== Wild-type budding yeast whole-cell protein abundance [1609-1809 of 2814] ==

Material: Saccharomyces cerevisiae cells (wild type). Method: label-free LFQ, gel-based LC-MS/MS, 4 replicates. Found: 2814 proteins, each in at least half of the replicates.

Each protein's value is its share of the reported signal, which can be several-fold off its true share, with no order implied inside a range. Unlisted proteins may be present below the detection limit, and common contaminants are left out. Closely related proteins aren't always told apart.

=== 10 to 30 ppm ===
- AAT1 – Aspartate aminotransferase, mitochondrial
- ABD1 – mRNA cap guanine-N(7) methyltransferase
- ACB1 – Acyl-CoA-binding protein
- ADD66 – Proteasome assembly chaperone 2
- AFG1 – Protein AFG1
- ALG2 – Alpha-1,3/1,6-mannosyltransferase ALG2
- ANT1 – Peroxisomal adenine nucleotide transporter 1
- APA2 – Diadenosine 5',5'''-P1,P4-tetraphosphate phosphorylase 2
- APD1 – Actin patches distal protein 1
- APL6 – AP-3 complex subunit beta
- ARL1 – ADP-ribosylation factor-like protein 1
- ARP9 – Actin-like protein ARP9
- ASF1 – Histone chaperone ASF1
- ATP14 – ATP synthase subunit H, mitochondrial
- ATP18 – ATP synthase subunit J, mitochondrial
- ATP7 – ATP synthase subunit d, mitochondrial
- AYR1 – NADPH-dependent 1-acyldihydroxyacetone phosphate reductase
- BIM1 – Protein BIM1
- BNI5 – Bud neck protein 5
- BUR6 – Negative cofactor 2 complex subunit alpha
- CAB1 – Pantothenate kinase CAB1
- CAB2 – Phosphopantothenate--cysteine ligase CAB2
- CBF1 – Centromere-binding protein 1
- CDC7 – Cell division control protein 7
- CEM1 – 3-oxoacyl-[acyl-carrier-protein] synthase homolog
- CGR1 – rRNA-processing protein CGR1
- CKB1 – Casein kinase II subunit beta
- CMP2 – Serine/threonine-protein phosphatase 2B catalytic subunit A2
- CMS1 – Protein CMS1
- COG4 – Conserved oligomeric Golgi complex subunit 4
- COG6 – Conserved oligomeric Golgi complex subunit 6
- COQ11 – MIOREX complex component 2
- COX6 – Cytochrome c oxidase subunit 6, mitochondrial
- CTR1 – Copper transport protein CTR1
- DAP1 – Damage response protein 1
- DCS2 – Inactive diphosphatase DCS2
- DEG1 – tRNA pseudouridine(38/39) synthase
- DET1 – Broad-range acid phosphatase DET1
- DFR1 – Dihydrofolate reductase
- DOT5 – Peroxiredoxin DOT5
- DSL1 – Protein transport protein DSL1
- ECT1 – Ethanolamine-phosphate cytidylyltransferase
- EFR3 – Protein EFR3
- ELP4 – Elongator complex protein 4
- ERG24 – Delta(14)-sterol reductase ERG24
- ERP2 – Protein ERP2
- ESF2 – Pre-rRNA-processing protein ESF2
- EXP1 – ER export of PMA1 protein 1
- FCY2 – Purine-cytosine permease FCY2
- FMP27 – Protein FMP27, mitochondrial
- GAL11 – Mediator of RNA polymerase II transcription subunit 15
- GAS3 – Probable 1,3-beta-glucanosyltransferase GAS3
- GCD10 – tRNA (adenine(58)-N(1))-methyltransferase non-catalytic subunit TRM6
- GET1 – Golgi to ER traffic protein 1
- GGC1 – Mitochondrial GTP/GDP carrier protein 1
- GLC3 – 1,4-alpha-glucan-branching enzyme
- GNT1 – Glucose N-acetyltransferase 1
- GRX4 – Monothiol glutaredoxin-4
- GRX7 – Monothiol glutaredoxin-7
- GTB1 – Glucosidase 2 subunit beta
- GTT3 – Glutathione transferase 3
- HAT1 – Histone acetyltransferase type B catalytic subunit
- HEM4 – Uroporphyrinogen-III synthase
- HMG2 – 3-hydroxy-3-methylglutaryl-coenzyme A reductase 2
- HPA3 – D-amino-acid N-acetyltransferase HPA3
- HPM1 – Histidine protein methyltransferase 1
- HRB1 – Serine/arginine (SR)-type shuttling mRNA binding protein HRB1
- HRR25 – Casein kinase I homolog HRR25
- IOC3 – ISWI one complex protein 3
- KAE1 – tRNA N6-adenosine threonylcarbamoyltransferase
- KCS1 – Inositol hexakisphosphate kinase 1
- LNP1 – Endoplasmic reticulum junction formation protein lunapark
- LSB5 – LAS seventeen-binding protein 5
- MAD1 – Spindle assembly checkpoint component MAD1
- MAM33 – Mitochondrial acidic protein MAM33
- MCM5 – Minichromosome maintenance protein 5
- MCY1 – Putative mitochondrial cysteine synthase
- MDG1 – Signal transduction protein MDG1
- MET3 – Sulfate adenylyltransferase
- MMS2 – Ubiquitin-conjugating enzyme variant MMS2
- MNS1 – Endoplasmic reticulum mannosyl-oligosaccharide 1,2-alpha-mannosidase
- MOT1 – TATA-binding protein-associated factor MOT1
- MRPL10 – Large ribosomal subunit protein uL15m
- MRPL17 – Large ribosomal subunit protein mL46
- MRPS35 – Small ribosomal subunit protein mS45
- MSL5 – Branchpoint-bridging protein
- MYO3 – Myosin-3
- NAM9 – Small ribosomal subunit protein uS4m
- NPL6 – Chromatin structure-remodeling complex subunit RSC7
- NRK1 – Nicotinamide riboside kinase
- NSG1 – Protein NSG1
- NUC1 – Mitochondrial nuclease
- NUP170 – Nucleoporin NUP170
- NUP84 – Nucleoporin NUP84
- OSH2 – Oxysterol-binding protein homolog 2
- OST5 – Dolichyl-diphosphooligosaccharide--protein glycosyltransferase subunit OST5
- PAM18 – Mitochondrial import inner membrane translocase subunit TIM14
- PAN3 – PAN2-PAN3 deadenylation complex subunit PAN3
- PAR32 – Protein PAR32
- PBS2 – MAP kinase kinase PBS2
- PCC1 – EKC/KEOPS complex subunit PCC1
- PDC5 – Pyruvate decarboxylase isozyme 2
- PDC6 – Pyruvate decarboxylase isozyme 3
- PEX11 – Peroxisomal membrane protein PMP27
- PEX14 – Peroxisomal membrane protein PEX14
- PEX19 – Peroxisomal membrane protein import receptor PEX19
- PGA2 – Processing of GAS1 and ALP protein 2
- PGC1 – Phosphatidylglycerol phospholipase C
- PHO2 – Regulatory protein PHO2
- PHO8 – Repressible alkaline phosphatase
- PIK1 – Phosphatidylinositol 4-kinase PIK1
- PLP2 – Phosducin-like protein 2
- PNG1 – Peptide-N(4)-(N-acetyl-beta-glucosaminyl)asparagine amidase
- POL1 – DNA polymerase alpha catalytic subunit A
- POM33 – Pore membrane protein of 33 kDa
- PPA2 – Inorganic pyrophosphatase, mitochondrial
- PPH22/PPH21 – Serine/threonine-protein phosphatase PP2A-2 catalytic subunit
- PRP19 – Pre-mRNA-processing factor 19
- PTC5 – [Pyruvate dehydrogenase [acetyl-transferring]]-phosphatase 1, mitochondrial
- PTM1 – Membrane protein PTM1
- PUF3 – mRNA-binding protein PUF3
- QCR7 – Cytochrome b-c1 complex subunit 7, mitochondrial
- RAM2 – Protein farnesyltransferase/geranylgeranyltransferase type-1 subunit alpha
- RDI1 – Rho GDP-dissociation inhibitor
- RFA3 – Replication factor A protein 3
- RFC1 – Replication factor C subunit 1
- RGD2 – Rho-GTPase-activating protein RGD2
- RIB1 – GTP cyclohydrolase-2
- RIM11 – Serine/threonine-protein kinase RIM11/MSD1
- RKM4 – Ribosomal lysine N-methyltransferase 4
- RNQ1 – [PIN+] prion protein RNQ1
- RPC37 – DNA-directed RNA polymerase III subunit RPC5
- RPD3 – Histone deacetylase RPD3
- RSC6 – Chromatin structure-remodeling complex protein RSC6
- RTS1 – Serine/threonine-protein phosphatase 2A 56 kDa regulatory subunit delta isoform
- RTT106 – Histone chaperone RTT106
- RTT107 – Regulator of Ty1 transposition protein 107
- SAP155 – SIT4-associating protein SAP155
- SDH1 – Succinate dehydrogenase [ubiquinone] flavoprotein subunit, mitochondrial
- SDH2 – Succinate dehydrogenase [ubiquinone] iron-sulfur subunit, mitochondrial
- SEC12 – Guanine nucleotide-exchange factor SEC12
- SEC39 – Protein transport protein SEC39
- SEC65 – Signal recognition particle subunit SEC65
- SEC72 – Translocation protein SEC72
- SGV1 – Serine/threonine-protein kinase BUR1
- SIL1 – Nucleotide exchange factor SIL1
- SIT4 – Serine/threonine-protein phosphatase PP1-1
- SLK19 – Kinetochore protein SLK19
- SLT2 – Mitogen-activated protein kinase SLT2/MPK1
- SMD1 – Small nuclear ribonucleoprotein Sm D1
- SMD2 – Small nuclear ribonucleoprotein Sm D2
- SNL1 – HSP70 co-chaperone SNL1
- SOF1 – Protein SOF1
- SPC1 – Signal peptidase complex subunit 1
- SRB4 – Mediator of RNA polymerase II transcription subunit 17
- SSA3 – Heat shock protein SSA3
- SSM4 – ERAD-associated E3 ubiquitin-protein ligase DOA10
- SSP120 – Protein SSP120
- SSQ1 – Iron-sulfur cluster biogenesis chaperone, mitochondrial
- STE2 – Pheromone alpha factor receptor
- STE20 – Serine/threonine-protein kinase STE20
- SUB1 – RNA polymerase II transcriptional coactivator SUB1
- SWH1 – Oxysterol-binding protein homolog 1
- SWI3 – SWI/SNF complex subunit SWI3
- THI20/THI21 – Hydroxymethylpyrimidine/phosphomethylpyrimidine kinase THI20
- TIM17 – Mitochondrial import inner membrane translocase subunit TIM17
- TIM54 – Mitochondrial import inner membrane translocase subunit TIM54
- TOP1 – DNA topoisomerase 1
- TOS1 – Probable circularly permuted 1,3-beta-glucanase TOS1
- TRP1 – N-(5'-phosphoribosyl)anthranilate isomerase
- TVP23 – Golgi apparatus membrane protein TVP23
- TWF1 – Twinfilin-1
- TYW3 – tRNA wybutosine-synthesizing protein 3
- UBP14 – Ubiquitin carboxyl-terminal hydrolase 14
- UFD1 – Ubiquitin fusion degradation protein 1
- UGA2 – Succinate-semialdehyde dehydrogenase [NADP(+)]
- UNG1 – Uracil-DNA glycosylase
- URB2 – Nucleolar pre-ribosomal-associated protein 2
- VBA4 – Vacuolar basic amino acid transporter 4
- VOA1 – V0 assembly protein 1
- VPS16 – Vacuolar protein sorting-associated protein 16
- VPS21 – Vacuolar protein sorting-associated protein 21
- VPS24 – Vacuolar protein-sorting-associated protein 24
- VPS45 – Vacuolar protein sorting-associated protein 45
- VTA1 – Vacuolar protein sorting-associated protein VTA1
- VTC5 – Vacuole transporter chaperone complex subunit 5
- YCK1 – Casein kinase I homolog 1
- YER010C – 4-hydroxy-4-methyl-2-oxoglutarate aldolase
- YET1 – Endoplasmic reticulum transmembrane protein 1
- YFR016C – Uncharacterized protein YFR016C
- YGK1 – 5'-deoxynucleotidase YGK1
- YGR026W – Uncharacterized membrane protein YGR026W
- YIL108W – Putative zinc metalloproteinase YIL108W
- YJU3 – Monoglyceride lipase
- YKL069W – Free methionine-R-sulfoxide reductase
- YLR225C – Uncharacterized SVF1-like protein YLR225C
- YLR287C – Uncharacterized protein YLR287C
- YML131W – Uncharacterized membrane protein YML131W
- YMR090W – UPF0659 protein YMR090W
- YNL040W – Putative alanyl-tRNA editing protein alaX
- YPR114W – Uncharacterized TLC domain-containing protein YPR114W